== putative ATP-binding cassette sub-family E member 1 (TGGT1_216790) in Toxoplasma gondii ==

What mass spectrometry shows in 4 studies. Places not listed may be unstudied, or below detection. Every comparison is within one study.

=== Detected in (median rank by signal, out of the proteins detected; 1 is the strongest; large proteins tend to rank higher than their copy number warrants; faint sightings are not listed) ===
* tachyzoites: no. 530 of 4400 (3 studies, 380 to 540)
* cultured cells: no. 500 of 2600 (1 study)

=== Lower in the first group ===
* Toxoplasma gondii GT1 tachyzoites purified from infected human foreskin fibroblast cultures | iron depletion (deferoxamine) vs control | 1.5-fold (n=3)